**Phosphoglycerate mutase (BPGM), Sus scrofa [A0A286ZQ31]**

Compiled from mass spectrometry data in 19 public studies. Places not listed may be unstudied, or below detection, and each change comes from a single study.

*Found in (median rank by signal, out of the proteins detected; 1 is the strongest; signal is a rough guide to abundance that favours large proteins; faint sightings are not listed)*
  fermented sausage (Sus scrofa with Lactococcus lactis) [rank 320 of 1900 (1 study)]
  lung [rank 480 of 2800 (2 studies, 440 to 530)]
  skeletal muscle [rank 580 of 1900 (2 studies, 450 to 720)]
  oocytes [rank 740 of 1700 (1 study)]
  skeletal muscle [rank 540 of 780 (1 study)]
  lung [rank 1300 of 4200 (2 studies, 1200 to 1300)]
  blood plasma [rank 710 of 1000 (1 study)]
  longissimus dorsi muscle [rank 2000 of 5100 (1 study)]
  liver [rank 2300 of 5600 (1 study)]
  cerebral cortex [rank 2400 of 4600 (1 study)]
  heart left ventricle [rank 2200 of 3500 (1 study)]
  caudate nucleus [rank 2700 of 5100 (1 study)]
  endometrium [rank 2700 of 5100 (1 study)]
  pituitary gland [rank 3200 of 6400 (1 study)]
  pancreas [rank 3300 of 6000 (1 study)]
  pancreatic ductal organoids [rank 5500 of 8300 (1 study)]

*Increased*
  backfat of Ningxiang barrow pigs | 240 days vs 60 days of age | 1.5× (n=3)
  backfat of Ningxiang barrow pigs | 360 days vs 60 days of age | 1.3× (n=3)
  longissimus dorsi muscle of large-body Lijiang pigs | 6 months vs 0 months old, large-body Lijiang pigs | 8.6× (n=3)
  longissimus dorsi muscle of small-body Lijiang pigs | 6 months vs 0 months old, small-body Lijiang pigs | 11× (n=3)

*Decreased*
  skeletal muscle (tibialis cranialis) of 3.5-month-old pigs | Duchenne muscular dystrophy model (DMD exon 52 deletion) vs wild type | 1.9× (n=3)